Acbd4 Acyl-Coenzyme A binding domain containing 4, Mus musculus [A2AHR2]

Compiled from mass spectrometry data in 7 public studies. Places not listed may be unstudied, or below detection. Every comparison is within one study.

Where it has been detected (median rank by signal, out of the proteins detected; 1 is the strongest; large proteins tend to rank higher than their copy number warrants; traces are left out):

- gonadal adipose tissue — #2700 of 6400 (1 study)
- subcutaneous white adipose tissue — #2900 of 6100 (1 study)
- glomerulus — #3300 of 7400 (2 studies, 3200 to 3300)
- liver — #4100 of 6500 (2 studies, 4000 to 4100)
- kidney glomerulus — #5600 of 8800 (1 study)

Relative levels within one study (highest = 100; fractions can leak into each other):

- gonadal adipose tissue 100, subcutaneous white adipose tissue 87, kidney 44, small intestine 36, down to stomach 19

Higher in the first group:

- mouse MH22a hepatoma cells | tirapazamine-resistant subline (kept in 5 µM tirapazamine) vs parental line | 1.4-fold (n=3)

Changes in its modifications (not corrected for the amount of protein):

- S122 phosphorylation (B0QZY4): mouse Ba/F3 pro-B cells expressing JAK2 V617F | Ybx1 shRNA knockdown vs non-targeting shRNA | 1.8-fold lower (n=4)